# Mtdh (Protein LYRIC) in Rattus norvegicus

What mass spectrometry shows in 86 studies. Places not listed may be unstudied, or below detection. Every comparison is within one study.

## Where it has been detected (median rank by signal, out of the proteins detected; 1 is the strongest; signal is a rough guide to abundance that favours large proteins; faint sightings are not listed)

  R28 cells: rank 550 of 4200 (1 study)
  liver: rank 590 of 3300 (13 studies, middle half 570 to 1100)
  heart primordium: rank 940 of 7200 (1 study)
  skeletal muscle: rank 560 of 2600 (2 studies, 520 to 600)
  primitive heart tube: rank 970 of 7100 (1 study)
  RCS cells: rank 670 of 3400 (1 study)
  cerebellum molecular layer: rank 880 of 5100 (1 study)
  cerebellar white matter: rank 860 of 4900 (1 study)
  atrial cardiomyocytes: rank 830 of 4400 (1 study)
  spleen: rank 640 of 2600 (1 study)
  lung: rank 990 of 5100 (3 studies, 840 to 1200)
  INS-1 cells: rank 990 of 5000 (1 study)
  oligodendrocyte precursor cells: rank 830 of 3400 (1 study)
  INS-1E cells: rank 1200 of 6300 (2 studies, 1100 to 1200)
  muscle: rank 570 of 1400 (1 study)
  bone marrow mesenchymal stromal cells: rank 1300 of 7300 (1 study)
  tibialis anterior muscle: rank 390 of 640 (1 study)
  NR8383 cells: rank 930 of 3700 (2 studies, 800 to 1100)
  kidney tubules: rank 1200 of 5900 (1 study)
  submandibular gland: rank 1100 of 4700 (1 study)
  spinal cord: rank 1200 of 5500 (4 studies, 1100 to 4100)
  heart: rank 960 of 3400 (6 studies, 420 to 1500)
  kidney: rank 1100 of 4000 (6 studies, 860 to 1800)
  cardiomyocytes: rank 1100 of 4000 (3 studies, 1100 to 1500)
  lateral septum: rank 1100 of 3800 (1 study)
  INS-1 832/13 cells: rank 1100 of 3200 (1 study)
  glomerulus: rank 1500 of 6200 (1 study)
  neurointermediate lobe of pituitary: rank 1600 of 7400 (2 studies)
  trigeminal ganglion: rank 1400 of 4800 (1 study)
  astrocytes: rank 1200 of 3700 (1 study)
  cortical neurons: rank 1200 of 3300 (2 studies, 1100 to 1300)
  brain: rank 1200 of 3100 (6 studies, 940 to 2800)
  NR8383 macrophages: rank 790 of 1300 (1 study)
  prostate: rank 1400 of 3900 (1 study)
  medial amygdala: rank 1500 of 4500 (1 study)
  hippocampus: rank 1500 of 4400 (9 studies, middle half 1300 to 2100)
  cardiac fibroblasts: rank 1200 of 2800 (1 study)
  cardiomyocyte-neuron co-culture: rank 1200 of 2500 (1 study)
  testis: rank 1400 of 3000 (4 studies, 1300 to 1600)
  cultured neuronal cells: rank 2100 of 6300 (1 study)
  nucleus accumbens: rank 2100 of 5900 (2 studies, 2000 to 2200)
  heart ventricle: rank 1200 of 2100 (1 study)
  biotube graft: rank 1100 of 1600 (1 study)
  right atrium: rank 2100 of 5700 (1 study)
  primary hepatocytes: rank 1300 of 2200 (1 study)
  left ventricle: rank 2100 of 5400 (1 study)
  medial prefrontal cortex: rank 1900 of 4500 (1 study)
  heart left ventricle: rank 1700 of 3600 (2 studies, 1400 to 2100)
  right ventricle: rank 2300 of 5300 (1 study)
  left atrium: rank 2300 of 5600 (1 study)
  frontal cortex: rank 2500 of 5800 (2 studies, 1400 to 3700)
  cerebral cortex: rank 2100 of 3900 (1 study)
  neocortex: rank 2000 of 3300 (1 study)
  PC12 cells: rank 2200 of 3600 (1 study)
  thymus: rank 2500 of 3800 (1 study)
  Sertoli cells: rank 3100 of 4400 (1 study)

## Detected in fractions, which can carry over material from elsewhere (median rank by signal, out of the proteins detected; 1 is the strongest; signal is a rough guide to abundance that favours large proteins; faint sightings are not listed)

  L6 myoblasts, membranes: rank 150 of 6200 (1 study)
  INS-1E cells, membranes: rank 460 of 9300 (1 study)
  hippocampus, synaptosomes: rank 500 of 2100 (1 study)
  liver, microsomes: rank 1100 of 5400 (1 study)
  INS-1E cells, nucleus: rank 2000 of 9300 (1 study)

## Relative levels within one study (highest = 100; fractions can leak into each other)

  liver 100, skeletal muscle 54, spleen 36, kidney 33, down to testis 13
  skeletal muscle 100, kidney 64, lung 55, testis 30
  liver 100, kidney 57, brain 51, testis 35
  fractions of INS-1E cells: membranes 100, whole 33, nucleus 18, cytoplasm 1

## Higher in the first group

  angiotumoroids of primary rat breast tumor cells co-cultured with adipose-derived microvascular fragments in low-attachment culture vs spheroids of rat adipose-derived microvascular fragments grown in low-attachment culture | angiotumoroid (tumor cells plus microvascular fragments) vs microvascular fragment spheroid | 1.8-fold (n=4)

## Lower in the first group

  rat H9c2 myoblast cells | nanoceria vs untreated | 1.7-fold (n=3)
  rat INS-1E insulinoma cells | thapsigargin 200 nM (24 h) vs untreated | 1.4-fold (n=2)

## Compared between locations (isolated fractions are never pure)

  Rattus norvegicus | brain vs liver | 1.9-fold lower (n=3)
  femoral bone tissue of rats | defect callus with scaffold vs contralateral bone, diabetic rats, 21 days | 1.5-fold higher (n=4)
  Rattus norvegicus INS-1E cells | cytoplasm vs total lysate | 44-fold lower (n=3)
  Rattus norvegicus INS-1E cells | membrane fraction vs total lysate | 2.5-fold higher (n=3)
  Rattus norvegicus INS-1E cells | nucleus vs total lysate | 1.9-fold lower (n=3)
  Rattus norvegicus | kidney vs liver | 1.9-fold lower (n=3)
  Rattus norvegicus | liver vs brain | 3.2-fold higher (n=8, technical repeats)
  Rattus norvegicus | skeletal muscle vs heart | 2.5-fold higher (n=8, technical repeats)
  Rattus norvegicus | leg muscle vs kidney | 1.7-fold higher (n=4)
  Rattus norvegicus | testis vs liver, both fresh frozen | 4.9-fold lower (n=4)
  Rattus norvegicus | testis vs kidney | 2.1-fold lower (n=4)
  Rattus norvegicus | testis vs liver | 2.5-fold lower (n=3)

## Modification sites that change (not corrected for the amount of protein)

  S250 phosphorylation (Q9Z1W6): differentiated rat L6 myotubes | DNP vs untreated | 5.3-fold higher (n=4)
  S250 phosphorylation (Q9Z1W6): differentiated rat L6 myotubes | aripiprazole vs untreated | quantified only in aripiprazole (n=4)
  S294 phosphorylation (Q9Z1W6): differentiated rat L6 myotubes | thapsigargin vs untreated | quantified only in thapsigargin (n=4)
  S294 phosphorylation (Q9Z1W6): differentiated rat L6 myotubes | hyperosmotic stress vs untreated | 2.3-fold higher (n=3)
  S297 phosphorylation (Q9Z1W6): differentiated rat L6 myotubes | aripiprazole vs untreated | 1.6-fold higher (n=4)
  S297 phosphorylation (Q9Z1W6): differentiated rat L6 myotubes | thapsigargin vs untreated | 2.2-fold higher (n=4)
  S297 phosphorylation (Q9Z1W6): differentiated rat L6 myotubes | hyperosmotic stress vs untreated | 1.9-fold higher (n=3)
  S456 phosphorylation (Q9Z1W6): differentiated rat L6 myotubes | hyperosmotic stress vs untreated | 1.9-fold lower (n=3)